**Hemoglobin subunit alpha (Hba) in Mus musculus (entries 1 to 161 of 323)**

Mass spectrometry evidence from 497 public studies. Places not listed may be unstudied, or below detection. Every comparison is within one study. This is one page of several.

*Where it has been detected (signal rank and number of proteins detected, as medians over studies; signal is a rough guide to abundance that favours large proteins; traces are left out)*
• aorta [rank 2 of 4200 (2 studies, 1 to 2)]
• spleen [rank 2 of 6300 (10 studies, middle half 1 to 4)]
• lung tumor [rank 2 of 5500 (1 study)]
• neuroblastoma tumor [rank 2 of 8200 (2 studies, 1 to 4)]
• lung [rank 2 of 5000 (19 studies, middle half 1 to 4)]
• bone marrow [rank 2 of 4400 (4 studies, 1 to 6)]
• small mesenteric artery [rank 1 of 1100 (1 study)]
• middle cerebral artery [rank 1 of 1100 (1 study)]
• tendon [rank 2 of 3600 (1 study)]
• mammary xenograft tumor (Homo sapiens with Mus musculus) [rank 3 of 8100 (1 study)]
• forearm bone [rank 3 of 6400 (1 study)]
• cardiac outflow tract [rank 3 of 6200 (1 study)]
• kidney cortex [rank 2 of 1800 (1 study)]
• gonadal adipose tissue [rank 4 of 6400 (1 study)]
• forepaw [rank 3 of 3500 (1 study)]
• embryonic cerebral cortex [rank 4 of 5300 (1 study)]
• cochlea [rank 2 of 1300 (1 study)]
• visceral adipose tissue [rank 4 of 6300 (2 studies, 4 to 5)]
• femur [rank 4 of 3700 (2 studies, 3 to 4)]
• ovary [rank 5 of 6900 (2 studies, 3 to 7)]
• pelvis [rank 5 of 6100 (1 study)]
• abscess interface (Mus musculus with Staphylococcus aureus) [rank 3 of 2200 (1 study)]
• subcutaneous white adipose tissue [rank 5 of 6100 (3 studies, 4 to 11)]
• kidney abscess (Mus musculus with Staphylococcus aureus) [rank 3 of 2100 (1 study)]
• epididymal white adipose tissue [rank 5 of 4600 (4 studies, 4 to 130)]
• calvaria [rank 5 of 4600 (1 study)]
• kidney [rank 6 of 5100 (18 studies, middle half 3 to 14)]
• thymus [rank 8 of 7800 (3 studies, 7 to 150)]
• brown adipose tissue [rank 6 of 4300 (9 studies, middle half 4 to 20)]
• subcutaneous adipose tissue [rank 8 of 6200 (2 studies, 6 to 10)]
• muscle-tendon junction [rank 6 of 3400 (1 study)]
• intestinal juice [rank 2 of 360 (1 study)]
• prostate [rank 8 of 3100 (2 studies, 5 to 11)]
• back skin [rank 9 of 3600 (1 study)]
• heart [rank 8 of 3200 (28 studies, middle half 4 to 26)]
• aortic arch [rank 6 of 1300 (2 studies, 4 to 7)]
• pancreas [rank 13 of 7000 (3 studies, 8 to 15)]
• glomeruli [rank 16 of 9700 (1 study)]
• heart left ventricle [rank 8 of 2200 (7 studies, 6 to 160)]
• circle of Willis [rank 11 of 4000 (1 study)]
• hypothalamus [rank 11 of 3900 (3 studies, 3 to 300)]
• glomerulus [rank 12 of 4200 (5 studies, 2 to 380)]
• heart infarct border zone [rank 10 of 2900 (1 study)]
• submandibular gland [rank 17 of 3900 (1 study)]
• liver [rank 18 of 4300 (74 studies, middle half 4 to 74)]
• carotid artery [rank 5 of 300 (1 study)]
• left ventricle [rank 21 of 4600 (5 studies, 4 to 63)]
• stomach [rank 28 of 7100 (1 study)]
• urinary catheter (Mus musculus with Enterococcus faecalis) [rank 4 of 140 (1 study)]
• colon contents [rank 2 of 32 (1 study)]
• large intestine [rank 32 of 7300 (1 study)]
• ear dermis [rank 18 of 2000 (1 study)]
• colon [rank 24 of 3300 (10 studies, middle half 16 to 28)]
• fetal liver HSPCs [rank 26 of 3800 (1 study)]
• amniotic fluid [rank 10 of 530 (1 study)]
• rectus femoris muscle [rank 23 of 2700 (1 study)]
• ascites [rank 17 of 1500 (2 studies, 16 to 18)]
• ileum [rank 28 of 3800 (2 studies, 25 to 31)]
• gonadal white adipose tissue [rank 15 of 1000 (1 study)]
• somatosensory cortex [rank 8 of 250 (1 study)]
• skeletal muscle [rank 27 of 2800 (11 studies, middle half 14 to 55)]
• blood plasma (Mus musculus with Candida albicans) [rank 11 of 450 (1 study)]
• cecum [rank 34 of 4200 (1 study)]
• testis [rank 38 of 5200 (5 studies, 14 to 160)]
• colon (Mus musculus with Citrobacter rodentium) [rank 38 of 4700 (1 study)]
• blood plasma [rank 12 of 470 (14 studies, middle half 8 to 24)]
• proximal colon [rank 45 of 5900 (1 study)]
• gastrocnemius muscle [rank 26 of 1800 (5 studies, 13 to 170)]
• humerus [rank 10 of 240 (1 study)]
• small intestine [rank 46 of 5200 (3 studies, 26 to 56)]
• distal colon [rank 53 of 6000 (1 study)]
• spinal cord [rank 36 of 2600 (4 studies, 8 to 150)]
• skin [rank 36 of 2600 (3 studies, 12 to 51)]
• cerebellum [rank 52 of 5100 (4 studies, 22 to 490)]
• intestinal epithelial cells [rank 62 of 7300 (1 study)]
• triceps brachii muscle [rank 34 of 2000 (1 study)]
• tibialis anterior muscle [rank 34 of 1900 (4 studies, 12 to 580)]
• sublingual gland [rank 49 of 3900 (1 study)]
• right ventricle [rank 56 of 4800 (2 studies, 16 to 95)]
• embryo head [rank 73 of 7400 (1 study)]
• cortical GFP-negative cells [rank 54 of 3900 (2 studies, 54 to 55)]
• sciatic nerve [rank 61 of 4500 (3 studies, 44 to 330)]
• extensor digitorum longus muscle [rank 56 of 3400 (2 studies, 23 to 88)]
• muscle [rank 57 of 3500 (1 study)]
• brainstem [rank 69 of 5000 (2 studies, 38 to 100)]
• blood serum [rank 18 of 310 (6 studies, 14 to 390)]
• paw skin [rank 88 of 6900 (2 studies, 80 to 97)]
• soleus muscle [rank 56 of 2700 (5 studies, 9 to 260)]
• hippocampal CA pyramidal cell layer [rank 67 of 3800 (1 study)]
• splenic marginal zone B cells [rank 85 of 4900 (1 study)]
• brain [rank 79 of 4200 (27 studies, middle half 32 to 150)]
• peritoneal fluid [rank 16 of 160 (1 study)]
• cornea (Mus musculus with Homo sapiens) [rank 37 of 830 (1 study)]
• dentate gyrus granule cell layer [rank 79 of 3700 (1 study)]
• retina [rank 76 of 3300 (10 studies, middle half 30 to 84)]
• saliva [rank 70 of 2700 (1 study)]
• tail tendon [rank 72 of 2300 (1 study)]
• ventral tegmental area [rank 85 of 3200 (1 study)]
• neural retina [rank 120 of 6200 (2 studies, 110 to 130)]
• Purkinje cells [rank 81 of 2600 (1 study)]
• hepatocellular carcinoma tumor [rank 54 of 1100 (1 study)]
• cerebrospinal fluid [rank 73 of 1900 (3 studies, 57 to 280)]
• bronchoalveolar lavage fluid [rank 30 of 320 (5 studies, 6 to 50)]
• synovial fluid [rank 76 of 2000 (1 study)]
• hippocampal graft (Homo sapiens with Mus musculus) [rank 150 of 7600 (1 study)]
• striatum [rank 140 of 4600 (8 studies, middle half 69 to 210)]
• medial prefrontal cortex [rank 110 of 2400 (1 study)]
• lung neutrophils [rank 140 of 4000 (2 studies, 98 to 180)]
• cecal contents (microbial community with Mus musculus) [rank 100 of 1800 (1 study)]
• rod photoreceptors [rank 77 of 1100 (1 study)]
• quadriceps muscle [rank 120 of 2600 (2 studies, 18 to 230)]
• trachea [rank 89 of 1300 (1 study)]
• CD4+ T cells [rank 180 of 5000 (3 studies, 85 to 220)]
• lens [rank 140 of 3200 (1 study)]
• bone marrow neutrophils [rank 160 of 3700 (4 studies, 91 to 2400)]
• forebrain [rank 220 of 7600 (1 study)]
• kidney glomerulus [rank 240 of 8800 (1 study)]
• cortical thymic epithelial cells [rank 140 of 2900 (1 study)]
• bone marrow stromal cells [rank 75 of 800 (1 study)]
• microglia [rank 210 of 6300 (5 studies, 180 to 2000)]
• flexor digitorum brevis muscle [rank 110 of 1700 (1 study)]
• cortico-hippocampal neurons [rank 170 of 3800 (1 study)]
• alveolar macrophages [rank 180 of 4000 (1 study)]
• cerebral cortex [rank 190 of 4300 (6 studies, 6 to 630)]
• corpus callosum [rank 210 of 5100 (2 studies, 190 to 230)]
• hippocampus [rank 200 of 4200 (23 studies, middle half 73 to 310)]
• skeletal muscle fibers [rank 130 of 1800 (1 study)]
• dentate gyrus [rank 210 of 3800 (2 studies, 72 to 350)]
• blood progenitor cells [rank 320 of 8300 (1 study)]
• nucleus accumbens [rank 160 of 1900 (3 studies, 51 to 180)]
• motor cortex [rank 170 of 2100 (1 study)]
• tear fluid [rank 130 of 1100 (1 study)]
• cortex [rank 250 of 3400 (4 studies, 16 to 400)]
• hepatocytes [rank 270 of 3900 (5 studies, 140 to 2200)]
• cardiomyocytes [rank 340 of 5500 (3 studies, 160 to 3800)]
• spinal cord macrophages [rank 490 of 8400 (1 study)]
• AML cells [rank 410 of 5600 (1 study)]
• aortic root [rank 270 of 2400 (1 study)]
• hematopoietic stem cells [rank 410 of 5100 (2 studies, 72 to 750)]
• podocytes [rank 350 of 3500 (1 study)]
• intestinal villus [rank 190 of 1000 (1 study)]
• colonic mucus [rank 250 of 1500 (1 study)]
• peritoneal mast cells [rank 450 of 4700 (1 study)]
• intestinal smooth muscle [rank 210 of 960 (1 study)]
• bloodstream-form parasites (Trypanosoma brucei brucei with Mus musculus) [rank 480 of 5300 (1 study)]
• gastric epithelial cells [rank 440 of 4400 (1 study)]
• small intestine epithelium [rank 450 of 4200 (2 studies, 58 to 840)]
• bone marrow monocytes [rank 450 of 4100 (1 study)]
• intestine [rank 540 of 5100 (2 studies, 21 to 1100)]
• round spermatids [rank 550 of 5200 (1 study)]
• jejunum [rank 520 of 4500 (2 studies, 11 to 1000)]
• superior mesenteric artery [rank 450 of 2400 (1 study)]
• urine [rank 340 of 1300 (2 studies, 240 to 430)]
• cornea [rank 310 of 1000 (2 studies, 49 to 570)]
• glomerular endothelial cells [rank 640 of 4000 (1 study)]
• B cells [rank 910 of 6000 (1 study)]
• cone photoreceptors [rank 420 of 1100 (1 study)]
• nymph (Ixodes ricinus with Mus musculus) [rank 290 of 470 (1 study)]
• head [rank 1100 of 5800 (1 study)]
• intestinal crypt (Paneth cell-enriched) [rank 480 of 1000 (1 study)]
• colon epithelium (Mus musculus with Citrobacter rodentium) [rank 1200 of 6300 (1 study)]